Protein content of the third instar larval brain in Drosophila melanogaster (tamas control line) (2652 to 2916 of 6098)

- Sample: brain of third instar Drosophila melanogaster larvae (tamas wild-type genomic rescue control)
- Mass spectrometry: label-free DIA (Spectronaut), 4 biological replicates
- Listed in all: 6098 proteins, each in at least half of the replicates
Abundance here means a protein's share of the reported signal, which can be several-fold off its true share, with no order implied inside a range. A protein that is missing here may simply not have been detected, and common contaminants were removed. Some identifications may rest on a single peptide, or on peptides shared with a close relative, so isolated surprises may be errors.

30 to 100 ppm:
- 15010468 – Haloacid dehalogenase-like hydrolase domain-containing protein 2
- 312 – 312, isoform A
- AcCoAS – Acetyl-coenzyme A synthetase
- Act5C – Actin-5C
- Agpat1 – 1-acyl-sn-glycerol-3-phosphate acyltransferase
- Alh – Alhambra, isoform L
- alpha-Est10 – Carboxylic ester hydrolase
- amon – Neuroendocrine convertase 2
- anon-EST:fe1H12 – LD31969p
- anon-WO02059370.23 – RE58324p
- AP-1sigma – AP complex subunit sigma
- Ar4 – LD24696p
- Arl6IP1 – ADP-ribosylation factor-like protein 6-interacting protein 1
- armi – Probable RNA helicase armi
- Atu – Another transcription unit protein
- BcDNA:GH11984 – Uncharacterized protein, isoform D
- bchs – Blue cheese
- BG:DS01759.2 – Uncharacterized protein, isoform A
- bip1 – Bip1, isoform B
- BOD1 – Biorientation defective 1, isoform E
- Boh2 – Buddy of Hmr 2, isoform A
- Bruce – BIR repeat containing ubiquitin-conjugating enzyme, isoform E
- bt – Bent, isoform F
- c12.1 – Protein CWC15 homolog
- Caf1-180 – Chromatin assembly factor 1, p180 subunit
- CDase – Neutral ceramidase
- Cdep – Moesin/ezrin/radixin homolog 1
- CdGAPr – GTPase-activating protein CdGAPr
- CG12056 – Neuferricin homolog
- CG12258 – LD33178p
- cg12288 – RRM domain-containing protein
- CG1735 – Membrane-bound notch regulator, isoform I
- CG1809 – GH15549p
- CG2691 – RRP12-like protein
- CG2811 – Putative gamma-glutamylcyclotransferase CG2811
- CG31123 – Uncharacterized protein, isoform G
- CG31460 – Protein KRTCAP2 homolog
- CG3527 – Ribosomal RNA small subunit methyltransferase NEP1
- CG3556 – Uncharacterized protein CG3556
- CG3857 – Protein SMG9
- CG5021 – Uncharacterized Golgi apparatus membrane protein-like protein CG5021
- CG5543 – Gastrulation defective protein 1 homolog
- CG5822 – LP22840p
- CG6073 – Protein HGH1 homolog
- CG8054 – GH23453p
- CG8185 – LD40680p
- CG8202 – VPS35 endosomal protein sorting factor-like
- CG8230 – Dymeclin
- cg9143 – RNA helicase
- CG9231 – UPF0389 protein CG9231
- CG9662 – Putative oligosaccharyltransferase complex subunit CG9662
- CG9853 – Golgi to ER traffic protein 4 homolog
- CHMP2B – Charged multivesicular body protein 2b
- ClC-c – Chloride channel protein
- cm – Carmine, isoform A
- cni – Protein cornichon
- Coq6 – Ubiquinone biosynthesis monooxygenase COQ6, mitochondrial
- Cpsf100 – Probable cleavage and polyadenylation specificity factor subunit 2
- Crag – DENN domain-containing protein Crag
- CRAT – Carnitine O-Acetyl-Transferase, isoform E
- CSN1b – COP9 signalosome complex subunit 1b
- Csp – DnaJ homolog subfamily C member 5 homolog
- CT18477 – GH08155p
- CT19169 – GH09241p
- CT19307 – NAD(+) kinase
- CT22515 – RE24635p
- Cyp9f3 – Cytochrome P450 9f3
- d3635 – 2',5'-phosphodiesterase 12
- dac – Dachshund, isoform F
- dare – NADPH:adrenodoxin oxidoreductase, mitochondrial
- DENR – Density-regulated protein homolog
- DMAP1 – DNA methyltransferase 1-associated protein 1
- Dmel\CG10151 – FI20143p1
- Dmel\CG10463 – tRNA-dihydrouridine(47) synthase
- Dmel\CG10550 – Uncharacterized protein, isoform B
- Dmel\CG10555 – Uncharacterized protein, isoform A
- Dmel\CG10588 – Uncharacterized protein, isoform A
- Dmel\CG11164 – Ribonuclease H2 subunit B
- Dmel\CG11474 – Sugar phosphate phosphatase
- Dmel\CG11788 – Sister chromatid cohesion protein DCC1
- Dmel\CG11920 – FI08810p
- Dmel\CG12320 – AAR2 splicing factor homolog
- Dmel\CG12581 – FI19613p1
- Dmel\CG12926 – FI02944p
- Dmel\CG13001 – RE69682p
- Dmel\CG13185 – Midasin
- Dmel\CG1407 – Palmitoyltransferase
- Dmel\CG14787 – EG:BACN32G11.4 protein
- Dmel\CG15160 – FI24106p1
- Dmel\CG17776 – GEO10196p1
- Dmel\CG1983 – Pyridoxal phosphate homeostasis protein
- Dmel\CG2064 – NADP-retinol dehydrogenase
- Dmel\CG2608 – LD19544p
- Dmel\CG2680 – RE47284p
- Dmel\CG3061 – RH07106p
- Dmel\CG31140 – Diacylglycerol kinase
- Dmel\CG3198 – RH42690p
- Dmel\CG3223 – GH08043p
- Dmel\CG34213 – GEO11079p1
- Dmel\CG3652 – Protein YIPF
- Dmel\CG3909 – Uncharacterized protein
- Dmel\CG45089 – Uncharacterized protein, isoform A
- Dmel\CG5611 – IP11341p
- Dmel\CG6479 – Uncharacterized protein, isoform C
- Dmel\CG6962 – LD28817p
- Dmel\CG6983 – Adipose-secreted signaling protein
- Dmel\CG7182 – LD21269p
- Dmel\CG7737 – Uncharacterized protein, isoform B
- Dmel\CG7739 – RE36966p
- Dmel\CG7810 – LD46912p
- Dmel\CG7889 – FI07229p
- Dmel\CG8237 – LD27256p
- Dmel\CG9018 – Uncharacterized protein, isoform A
- Dmel\CG9799 – WD repeat-containing protein 55 homolog
- Doa – Serine/threonine-protein kinase Doa
- Dus1 – tRNA-dihydrouridine(16/17) synthase [NAD(P)(+)]-like
- Dys – Dystrophin, isoforms A/C/F/G/H
- eIF2D – Eukaryotic translation initiation factor 2D
- eIF4EHP – Eukaryotic translation initiation factor 4E homologous protein, isoform D
- Elp6 – Elongator complex protein 6
- Evi5 – Ecotropic viral integration site 5 ortholog
- exd – Homeobox protein extradenticle
- FBgn – CG6094 protein
- Fbl6 – F-box and leucine-rich repeat protein 6, isoform A
- fbp – Fructose-bisphosphatase
- Fip1 – FIP1-like 1 protein
- galla-2 – MIP18 family protein galla-2
- Girdin – Girdin, isoform C
- glob1 – GEO09476p1
- Gnpat – Dihydroxyacetone phosphate acyltransferase, isoform C
- Gp150 – Gp150, isoform E
- Gpat4 – Glycerol-3-phosphate acyltransferase 4, isoform D
- gzl – E3 ubiquitin-protein ligase Godzilla
- ham – Transcription factor hamlet
- Heatr1 – HEAT repeat-containing protein 1 homolog
- HIPP1 – HP1 and insulator partner protein 1, isoform C
- His3 – Histone H3
- Hml – Hemolectin, isoform A
- HSP20 – NudC domain-containing protein 1
- HSPC300 – FI14118p
- Ibf1 – Insulator binding factor 1, isoform A
- ics – Icarus, isoform A
- Ilk – Integrin linked kinase, isoform A
- ima – LD36653p
- inc – Insomniac, isoform B
- Incenp – Inner centromere protein, isoform A
- indra – Zinc finger protein indra
- KaiR1D – Kainate-type ionotropic glutamate receptor subunit 1D
- kek5 – Kekkon 5, isoform A
- kune – Kune-kune
- l(2)k14505 – Lethal (2) k14505, isoform A
- lace – serine C-palmitoyltransferase
- Lamtor3 – Ragulator complex protein LAMTOR3 homolog
- Lcp65Ac – Cuticle protein DCP2
- LD45253 – GEO11246p1
- Lim1 – DLim1
- lva – Protein lava lamp
- MED27 – Mediator of RNA polymerase II transcription subunit 27
- Mettl2 – tRNA N(3)-methylcytidine methyltransferase Mettl2
- mew – Integrin alpha-PS1
- mip130 – LD07342p
- Mlf – Myeloid leukemia factor
- mon2 – Protein MON2 homolog
- mre11 – Double-strand break repair protein
- mRpL1 – Large ribosomal subunit protein uL1m
- mRpL18 – Large ribosomal subunit protein uL18m
- mRpL19 – Large ribosomal subunit protein bL19m
- mRpL20 – Large ribosomal subunit protein bL20m
- mRpL21 – Mitochondrial ribosomal protein L21, isoform A
- mRpL27 – Mitochondrial ribosomal protein L27, isoform A
- mRpL28 – Large ribosomal subunit protein bL28m
- mRpL37 – Large ribosomal subunit protein mL37
- mRpL43 – Mitochondrial ribosomal protein L43
- mRpL55 – Large ribosomal subunit protein mL55
- mRpS11 – Mitochondrial ribosomal protein S11
- mRpS25 – Small ribosomal subunit protein mS25
- mRpS26 – Small ribosomal subunit protein mS26
- mRpS29 – Small ribosomal subunit protein mS29
- mRpS9 – Mitochondrial ribosomal protein S9
- Myo61F – Unconventional myosin IC
- N – Neurogenic locus Notch protein
- nAChRalpha1 – Acetylcholine receptor subunit alpha-like 1
- Naglu – Alpha-N-acetylglucosaminidase
- Nbr – Exonuclease mut-7 homolog
- ND-AGGG – GEO11417p1
- Nelf-A – Negative elongation factor A
- nesd – Protein nessun dorma
- Nup188 – Nucleoporin Nup188
- Nup54 – Probable nucleoporin Nup54
- Obp56a – General odorant-binding protein 56a
- or – Adaptor protein complex AP-3 small chain sigma3
- Orct – Organic cation transporter protein
- osi – Electron transfer flavoprotein regulatory factor 1 homolog
- pdm3 – Pou domain motif 3, isoform F
- Pfdn4 – Probable prefoldin subunit 4
- Pfrx – 6-phosphofructo-2-kinase
- PhLP2 – Phosducin-like protein 2
- Pi3K59F – Phosphatidylinositol 3-kinase catalytic subunit type 3
- Pisd – Phosphatidylserine decarboxylase proenzyme, mitochondrial
- pita – Zinc finger protein pita
- Plod – Procollagen-lysine,2-oxoglutarate 5-dioxygenase
- PNPase – Polyribonucleotide nucleotidyltransferase
- Pomp – GEO05038p1
- pps – Protein partner of snf, isoform B
- Prm – Paramyosin, long form
- pros – Homeobox protein prospero
- pst – GH06117p
- Ptp69D – Tyrosine-protein phosphatase 69D
- puml – Pummelig, isoform A
- px – Plexus, isoform E
- pyd3 – Beta-alanine synthase
- Pym – Partner of Y14 and mago
- Rab35 – MIP14774p
- Rab39 – FI07418p
- Rab9 – small monomeric GTPase
- RabGGTa – Geranylgeranyl transferase type-2 subunit alpha
- rad50 – Rad50, isoform E
- raptor – Raptor, isoform B
- Rcd1 – LD05087p
- retm – Protein real-time
- Rif1 – Telomere-associated protein RIF1
- Roc2 – RING-box protein 2
- rod – Rough deal
- Sara – Zinc finger FYVE domain-containing protein
- Sec3 – Exocyst complex component 1
- Secp43 – tRNA selenocysteine 1-associated protein 1
- sev – Protein sevenless
- Sf3b5 – Splicing factor 3B subunit 5
- Sgsh – N-sulfoglucosamine sulfohydrolase
- Slbp – Histone RNA hairpin-binding protein
- SLIRP2 – GEO11133p1
- SMAP – FI20236p1
- Smr – Smrter, isoform D
- snRNP-U1-70K – U1 small nuclear ribonucleoprotein 70 kDa
- SP1029 – Aminopeptidase
- SPoCk – Calcium-transporting ATPase
- spoon – RE73736p
- Ssl1 – General transcription factor IIH subunit
- Strip – AT25231p
- stwl – LD17962p
- su(Hw) – Zinc finger protein su(Hw)
- sud1 – Prolyl 3-hydroxylase sudestada1
- Taf1 – Transcription initiation factor TFIID subunit 1
- Tango2 – Transport and Golgi organization protein 2
- Tango5 – FI17817p1
- TBCD – Tubulin-specific chaperone D
- Tes – Testin
- TfAP-2 – Transcription factor AP-2, isoform E
- timeout – Timeout
- Tk – Tachykinin, isoform B
- Tm2 – Tropomyosin-2
- TpnC47D – Troponin C, isoform 2
- TpnC73F – Troponin C, isoform 3
- Tppl – Trehalose 6-phosphate phosphatase
- twf – Twinfilin
- UbcE2H – Ubiquitin-conjugating enzyme E2 H
- Unc-115b – Uncoordinated 115b, isoform F
- Vamp7 – Vesicle-associated membrane protein 7
- VGAT – Vesicular GABA transporter
- vir – Protein virilizer
- Vps37B – LD45836p
- whd – Carnitine O-palmitoyltransferase
- zf30C – LD23102p
- Zmynd8 – MYND-type zinc finger-containing chromatin reader Zmynd8
- Zw10 – Centromere/kinetochore protein zw10